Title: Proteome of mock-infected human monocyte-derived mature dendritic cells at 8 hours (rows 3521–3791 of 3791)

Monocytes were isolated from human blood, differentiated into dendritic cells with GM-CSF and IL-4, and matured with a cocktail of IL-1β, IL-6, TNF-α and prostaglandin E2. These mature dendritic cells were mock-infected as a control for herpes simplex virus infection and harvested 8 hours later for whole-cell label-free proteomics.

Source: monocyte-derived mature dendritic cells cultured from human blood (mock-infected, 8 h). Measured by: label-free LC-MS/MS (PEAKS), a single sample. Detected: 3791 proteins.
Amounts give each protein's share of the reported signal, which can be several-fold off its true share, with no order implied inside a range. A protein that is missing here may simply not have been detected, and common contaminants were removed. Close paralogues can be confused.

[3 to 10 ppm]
Symbol	Name	Matched species
AARS2	Alanine--tRNA ligase, mitochondrial	Homo sapiens
AP5M1	AP-5 complex subunit mu-1	Homo sapiens
ARAP2	Arf-GAP with Rho-GAP domain, ANK repeat and PH domain-containing protein 2	Homo sapiens
ARHGAP12	ARHGAP12 protein	Homo sapiens
ARMC6	Armadillo repeat-containing protein 6	Homo sapiens
ATE1	Arginyl-tRNA--protein transferase 1	Homo sapiens
ATP4A	Potassium-transporting ATPase alpha chain 1	Homo sapiens
B3GAT3	Galactosylgalactosylxylosylprotein 3-beta-glucuronosyltransferase	Homo sapiens
CAB39L	Calcium-binding protein 39-like	Homo sapiens
CBLB	E3 ubiquitin-protein ligase CBL-B	Homo sapiens
CD33	Myeloid cell surface antigen CD33	Homo sapiens
CHD8	Chromodomain-helicase-DNA-binding protein 8	Homo sapiens
CHM	Rab proteins geranylgeranyltransferase component A 1	Homo sapiens
CNOT4	CCR4-NOT transcription complex subunit 4	Homo sapiens
CVC1	Capsid vertex component 1	Human herpesvirus 1
DDX46	Probable ATP-dependent RNA helicase DDX46	Homo sapiens
DHRS1	Dehydrogenase/reductase SDR family member 1	Homo sapiens
EIF4G3	Eukaryotic translation initiation factor 4 gamma 3	Homo sapiens
EXOSC5	Exosome complex component RRP46	Homo sapiens
HDAC3	Histone deacetylase 3	Homo sapiens
HSD17B8	(3R)-3-hydroxyacyl-CoA dehydrogenase	Homo sapiens
INTS6	Integrator complex subunit 6	Homo sapiens
ITGB7	Integrin beta-7	Homo sapiens
MED13	Mediator of RNA polymerase II transcription subunit 13	Homo sapiens
MED24	Mediator of RNA polymerase II transcription subunit 24	Homo sapiens
MIA3	Transport and Golgi organization protein 1 homolog	Homo sapiens
NBN	Nibrin	Homo sapiens
NUP35	Nucleoporin NUP35	Homo sapiens
PHACTR2	Phosphatase and actin regulator	Homo sapiens
PPP1CC	Serine/threonine-protein phosphatase	Homo sapiens
PRPF38B	Pre-mRNA-splicing factor 38B	Homo sapiens
RABEP2	Rab GTPase-binding effector protein 2	Homo sapiens
RBBP5	Retinoblastoma-binding protein 5	Homo sapiens
RBBP6	E3 ubiquitin-protein ligase RBBP6	Homo sapiens
RNF14	E3 ubiquitin-protein ligase RNF14	Homo sapiens
RNPS1	RNA-binding protein with serine-rich domain 1	Homo sapiens
S100A13	Protein S100-A13	Homo sapiens
SBF1	Myotubularin-related protein 5	Homo sapiens
SCAF11	Protein SCAF11	Homo sapiens
SDE2	Splicing regulator SDE2	Homo sapiens
SIK2	Serine/threonine-protein kinase SIK2	Homo sapiens
SLC1A5	Neutral amino acid transporter B(0)	Homo sapiens
SPECC1L	Cytospin-A	Homo sapiens
ST3GAL1	CMP-N-acetylneuraminate-beta-galactosamide-alpha-2,3-sialyltransferase 1	Homo sapiens
STK11IP	Serine/threonine-protein kinase 11-interacting protein	Homo sapiens
SYNJ2BP	Synaptojanin-2-binding protein	Homo sapiens
TANGO2	Transport and Golgi organization protein 2 homolog	Homo sapiens
TPM1	Tropomyosin alpha-1 chain	Homo sapiens
TRAPPC5	Trafficking protein particle complex subunit 5	Homo sapiens
UPF2	Regulator of nonsense transcripts 2	Homo sapiens
UPF3B	Regulator of nonsense transcripts 3B	Homo sapiens
US2	Protein US2	Human herpesvirus 1
VDAC3	Non-selective voltage-gated ion channel VDAC3	Homo sapiens
VPS50	Syndetin	Homo sapiens
WAPL	Wings apart-like protein homolog	Homo sapiens
WDR41	WD repeat-containing protein 41	Homo sapiens
YLPM1	YLP motif-containing protein 1	Homo sapiens
ZMIZ1	Zinc finger MIZ domain-containing protein 1	Homo sapiens

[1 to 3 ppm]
Gene name	Description	Matched species
AAAS	Aladin	Homo sapiens
AASDHPPT	L-aminoadipate-semialdehyde dehydrogenase-phosphopantetheinyl transferase	Homo sapiens
ABI2	Abl interactor 2	Homo sapiens
ADCY9	Adenylate cyclase type 9	Homo sapiens
ADNP	Activity-dependent neuroprotector homeobox protein	Homo sapiens
AGPAT4	1-acyl-sn-glycerol-3-phosphate acyltransferase delta	Homo sapiens
AGTPBP1	Cytosolic carboxypeptidase 1	Homo sapiens
ALDH5A1	Succinate-semialdehyde dehydrogenase mitochondrial	Homo sapiens
AP4B1	AP complex subunit beta	Homo sapiens
ARHGAP9	Rho GTPase-activating protein 9	Homo sapiens
ARIH2	E3 ubiquitin-protein ligase ARIH2	Homo sapiens
ARNT	Aryl hydrocarbon receptor nuclear translocator	Homo sapiens
ATG14	Beclin 1-associated autophagy-related key regulator	Homo sapiens
ATG9A	Autophagy-related protein 9A	Homo sapiens
B4GALT1	Beta-1,4-galactosyltransferase 1	Homo sapiens
BICD2	Protein bicaudal D homolog 2	Homo sapiens
BOD1L1	Biorientation of chromosomes in cell division protein 1-like 1	Homo sapiens
CBX1	Chromobox protein homolog 1	Homo sapiens
CDK6	Cyclin-dependent kinase 6	Homo sapiens
CNNM4	Metal transporter CNNM4	Homo sapiens
CRLF2	Cytokine receptor-like factor 2	Homo sapiens
CSNK1A1	Casein kinase I isoform alpha	Homo sapiens
CSTF2T	Cleavage stimulation factor subunit 2 tau variant	Homo sapiens
DBN1	Drebrin	Homo sapiens
DCAF1	DDB1- and CUL4-associated factor 1	Homo sapiens
DCHS2	Protocadherin-23	Homo sapiens
DHRS4	Dehydrogenase/reductase SDR family member 4	Homo sapiens
DHX29	ATP-dependent RNA helicase DHX29	Homo sapiens
DIP2B	Disco-interacting protein 2 homolog B	Homo sapiens
DNAJC1	DnaJ homolog subfamily C member 1	Homo sapiens
DNM1	Dynamin-1	Homo sapiens
DNM3	Dynamin-3	Homo sapiens
DNMT1	DNA (cytosine-5)-methyltransferase 1	Homo sapiens
DOCK1	Dedicator of cytokinesis protein 1	Homo sapiens
DRG2	Developmentally-regulated GTP-binding protein 2	Homo sapiens
ELP1	Elongator complex protein 1	Homo sapiens
ENO2	Gamma-enolase	Homo sapiens
EP400	E1A-binding protein p400	Homo sapiens
EPN2	Epsin-2	Homo sapiens
ERBIN	Erbin	Homo sapiens
FADS1	Fatty acid desaturase 1	Homo sapiens
FAM117A	Protein FAM117A	Homo sapiens
FAM219B	Protein FAM219B	Homo sapiens
FBXO30	F-box only protein 30	Homo sapiens
GABARAP	Gamma-aminobutyric acid receptor-associated protein	Homo sapiens
GATAD2A	Transcriptional repressor p66-alpha	Homo sapiens
GBA2	Non-lysosomal glucosylceramidase	Homo sapiens
GCC1	GRIP and coiled-coil domain-containing protein 1	Homo sapiens
gI	Envelope glycoprotein I	Human herpesvirus 1
GMDS	GDP-mannose 4,6 dehydratase	Homo sapiens
GOLGA4	Golgin subfamily A member 4	Homo sapiens
GPALPP1	GPALPP motifs-containing protein 1	Homo sapiens
GPKOW	G-patch domain and KOW motifs-containing protein	Homo sapiens
GRAMD4	GRAM domain-containing protein 4	Homo sapiens
GTF2B	Transcription initiation factor IIB	Homo sapiens
GTF2F1	General transcription factor IIF subunit 1	Homo sapiens
GTF3C1	General transcription factor 3C polypeptide 1	Homo sapiens
H1-2	Histone H1.2	Homo sapiens
HAT1	Histone acetyltransferase type B catalytic subunit	Homo sapiens
HOMER1	Homer protein homolog 1	Homo sapiens
HSD17B7	3-keto-steroid reductase/17-beta-hydroxysteroid dehydrogenase 7	Homo sapiens
HSDL1	Inactive hydroxysteroid dehydrogenase-like protein 1	Homo sapiens
IFIT2	Interferon-induced protein with tetratricopeptide repeats 2	Homo sapiens
IGLL5	Immunoglobulin lambda-like polypeptide 5	Homo sapiens
INTS4	Integrator complex subunit 4	Homo sapiens
INTS7	Integrator complex subunit 7	Homo sapiens
IPO8	Importin-8	Homo sapiens
ISG15	Ubiquitin-like protein ISG15	Homo sapiens
ITPKB	Inositol-trisphosphate 3-kinase B	Homo sapiens
JAK3	Tyrosine-protein kinase JAK3	Homo sapiens
KASH5	Protein KASH5	Homo sapiens
KBTBD11	Kelch repeat and BTB domain-containing protein 11	Homo sapiens
KHNYN	Protein KHNYN	Homo sapiens
KIAA0100	KIAA0100 isoform CRA_a	Homo sapiens
KIAA0430	Meiosis arrest female protein 1	Homo sapiens
KIF1C	Kinesin-like protein KIF1C	Homo sapiens
KIF21A	Kinesin-like protein KIF21A	Homo sapiens
L3MBTL4	Lethal(3)malignant brain tumor-like protein 4	Homo sapiens
LRBA	Lipopolysaccharide-responsive and beige-like anchor protein	Homo sapiens
LRCH1	Leucine-rich repeat and calponin homology domain-containing protein 1	Homo sapiens
MBP	Myelin basic protein	Homo sapiens
MED1	Mediator of RNA polymerase II transcription subunit 1	Homo sapiens
MED23	Mediator of RNA polymerase II transcription subunit 23	Homo sapiens
MIB1	E3 ubiquitin-protein ligase MIB1	Homo sapiens
MKL1	MKL/myocardin-like protein 1	Homo sapiens
MMAB	Cob(I)yrinic acid a c-diamide adenosyltransferase mitochondrial	Homo sapiens
MON2	Protein MON2 homolog	Homo sapiens
MRPL2	Large ribosomal subunit protein uL2m	Homo sapiens
MT-ND4	NADH-ubiquinone oxidoreductase chain 4	Homo sapiens
MTA3	Metastasis-associated protein MTA3	Homo sapiens
MTM1	Myotubularin	Homo sapiens
MTPAP	Poly(A) RNA polymerase, mitochondrial	Homo sapiens
NELFB	Negative elongation factor B	Homo sapiens
NFYC	Nuclear transcription factor Y subunit gamma	Homo sapiens
NTAN1	Protein N-terminal asparagine amidohydrolase	Homo sapiens
PARP9	Protein mono-ADP-ribosyltransferase PARP9	Homo sapiens
PAXBP1	PAX3- and PAX7-binding protein 1	Homo sapiens
PCIF1	mRNA (2'-O-methyladenosine-N(6)-)-methyltransferase	Homo sapiens
PDK3	[Pyruvate dehydrogenase (acetyl-transferring)] kinase isozyme 3, mitochondrial	Homo sapiens
PHF3	PHD finger protein 3	Homo sapiens
PIK3CB	Phosphatidylinositol 4,5-bisphosphate 3-kinase catalytic subunit beta isoform	Homo sapiens
PLCB1	Phosphoinositide phospholipase C	Homo sapiens
PLXNC1	Plexin-C1	Homo sapiens
POGLUT3	Protein O-glucosyltransferase 3	Homo sapiens
POGZ	Pogo transposable element with ZNF domain	Homo sapiens
PPAT	Amidophosphoribosyltransferase	Homo sapiens
PPFIBP1	Liprin-beta-1	Homo sapiens
PPIG	Peptidyl-prolyl cis-trans isomerase G	Homo sapiens
PRKAR2B	cAMP-dependent protein kinase type II-beta regulatory subunit	Homo sapiens
PTGR2	Prostaglandin reductase 2	Homo sapiens
PTP4A1	Protein tyrosine phosphatase type IVA 1	Homo sapiens
RAB44	Ras-related protein Rab-44	Homo sapiens
RASA2	Ras GTPase-activating protein 2	Homo sapiens
RCOR1	REST corepressor 1	Homo sapiens
RETREG2	Reticulophagy regulator 2	Homo sapiens
RNASEL	2-5A-dependent ribonuclease	Homo sapiens
RPRD2	Regulation of nuclear pre-mRNA domain-containing protein 2	Homo sapiens
RSRC2	Arginine/serine-rich coiled-coil protein 2	Homo sapiens
SCYL3	Protein-associating with the carboxyl-terminal domain of ezrin	Homo sapiens
SECISBP2L	Selenocysteine insertion sequence-binding protein 2-like	Homo sapiens
SEMA4C	Semaphorin-4C	Homo sapiens
SEPSECS	O-phosphoseryl-tRNA(Sec) selenium transferase	Homo sapiens
SESN3	Sestrin-3	Homo sapiens
SH3BP5L	SH3 domain-binding protein 5-like	Homo sapiens
SLC12A6	Solute carrier family 12 member 6	Homo sapiens
SLC15A3	Solute carrier family 15 member 3	Homo sapiens
SLC25A22	Mitochondrial glutamate carrier 1	Homo sapiens
SLC2A1	Solute carrier family 2, facilitated glucose transporter member 1	Homo sapiens
SMG8	Nonsense-mediated mRNA decay factor SMG8	Homo sapiens
SOS1	Son of sevenless homolog 1	Homo sapiens
SPATS2	Spermatogenesis-associated serine-rich protein 2	Homo sapiens
SPEN	Msx2-interacting protein	Homo sapiens
SPTBN4	Spectrin beta chain	Homo sapiens
STING1	Stimulator of interferon genes protein	Homo sapiens
SYNE3	Nesprin-3	Homo sapiens
TAOK1	Serine/threonine-protein kinase TAO1	Homo sapiens
TARS2	Threonine--tRNA ligase, mitochondrial	Homo sapiens
TBC1D17	TBC1 domain family member 17	Homo sapiens
TBC1D2B	TBC1 domain family member 2B	Homo sapiens
TBCC	Tubulin-specific chaperone C	Homo sapiens
TECPR1	Tectonin beta-propeller repeat-containing protein 1	Homo sapiens
TECPR2	Tectonin beta-propeller repeat-containing protein 2	Homo sapiens
TEPSIN	AP-4 complex accessory subunit Tepsin	Homo sapiens
TERF2	Telomeric repeat-binding factor 2	Homo sapiens
THOC3	THO complex subunit 3	Homo sapiens
TMEM87B	Transmembrane protein 87B	Homo sapiens
TMSB4X	Thymosin beta-4	Homo sapiens
TNFAIP8L3	Tumor necrosis factor alpha-induced protein 8-like protein 3	Homo sapiens
TNFRSF1B	Tumor necrosis factor receptor superfamily member 1B	Homo sapiens
TNIK	TRAF2 and NCK-interacting protein kinase	Homo sapiens
TOR1B	Torsin-1B	Homo sapiens
TRAF3IP3	TRAF3-interacting JNK-activating modulator	Homo sapiens
TRIM26	Tripartite motif-containing protein 26	Homo sapiens
TRIO	Triple functional domain protein	Homo sapiens
UBR2	E3 ubiquitin-protein ligase UBR2	Homo sapiens
UL32	Packaging protein UL32	Human herpesvirus 1
USP12	Ubiquitin carboxyl-terminal hydrolase 12	Homo sapiens
UVRAG	UV radiation resistance-associated gene protein	Homo sapiens
VPS8	Vacuolar protein sorting-associated protein 8 homolog	Homo sapiens
WAC	WW domain-containing adapter protein with coiled-coil	Homo sapiens
WDR47	WD repeat-containing protein 47	Homo sapiens
WDR81	WD repeat-containing protein 81	Homo sapiens
ZNF516	Zinc finger protein 516	Homo sapiens
ZNF865	Zinc finger protein 865	Homo sapiens
ZW10	Centromere/kinetochore protein zw10 homolog	Homo sapiens

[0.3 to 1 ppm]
Gene	Name
ACAP1	Arf-GAP with coiled-coil, ANK repeat and PH domain-containing protein 1
ALDH7A1	Alpha-aminoadipic semialdehyde dehydrogenase
ANKMY2	Ankyrin repeat and MYND domain-containing protein 2
APC	Adenomatous polyposis coli protein
BRAP	BRCA1-associated protein
CDK17	Cyclin-dependent kinase 17
CEP350	Centrosome-associated protein 350
CHD2	Chromodomain-helicase-DNA-binding protein 2
CHD6	Chromodomain-helicase-DNA-binding protein 6
DDX47	Probable ATP-dependent RNA helicase DDX47
EPDR1	Mammalian ependymin-related protein 1
EPG5	Ectopic P granules protein 5 homolog
FBXO6	F-box only protein 6
GAS6	Growth arrest-specific protein 6
HERC1	Probable E3 ubiquitin-protein ligase HERC1
IFIH1	Interferon-induced helicase C domain-containing protein 1
INIP	SOSS complex subunit C
KIAA1429	Protein virilizer homolog
KRI1	Protein KRI1 homolog
METTL1	tRNA (guanine-N(7)-)-methyltransferase
MPRIP	Myosin phosphatase Rho-interacting protein
NAT10	RNA cytidine acetyltransferase
PLS1	Plastin-1
PPP1R12C	Protein phosphatase 1 regulatory subunit 12C
PTCD3	Small ribosomal subunit protein mS39
PTGIR	Prostacyclin receptor
RALGAPA1	Ral GTPase-activating protein subunit alpha-1
RBM45	RNA-binding protein 45
RHBDD1	Rhomboid-related protein 4
SCAF1	Splicing factor, arginine/serine-rich 19
SRGAP1	SLIT-ROBO Rho GTPase-activating protein 1
STRBP	Spermatid perinuclear RNA-binding protein
STXBP1	Syntaxin-binding protein 1
SUN2	SUN domain-containing protein 2
TGFBRAP1	Transforming growth factor-beta receptor-associated protein 1
TNRC6B	Trinucleotide repeat-containing gene 6B protein
TPCN1	Two pore calcium channel protein 1
UBR1	E3 ubiquitin-protein ligase UBR1
UBR5	E3 ubiquitin-protein ligase UBR5
ZFAND5	AN1-type zinc finger protein 5

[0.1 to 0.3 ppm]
Gene	Description
DGKQ	Diacylglycerol kinase
GLOD4	Glyoxalase domain-containing protein 4
MARK3	MAP/microtubule affinity-regulating kinase 3
PHLDB3	Pleckstrin homology-like domain family B member 3
SCO2	Protein SCO2 homolog, mitochondrial
SP100	Nuclear autoantigen Sp-100
SPRYD7	SPRY domain-containing protein 7

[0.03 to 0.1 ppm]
Gene	Protein
RFXAP	Regulatory factor X-associated protein